## Glucosidase 2 subunit beta (JEQ12_016353) in Ovis aries [A0A836AFV6]

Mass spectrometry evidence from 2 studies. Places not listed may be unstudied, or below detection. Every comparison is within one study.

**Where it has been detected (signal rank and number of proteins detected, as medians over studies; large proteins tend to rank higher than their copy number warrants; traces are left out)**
  liver [rank 370 of 4800 (1 study)]

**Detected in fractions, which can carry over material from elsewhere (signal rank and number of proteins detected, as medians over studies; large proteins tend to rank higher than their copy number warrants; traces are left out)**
  amniotic epithelial cells, microvesicle-depleted culture medium [rank 410 of 2100 (1 study)]
  amniotic epithelial cells, culture medium [rank 500 of 2400 (1 study)]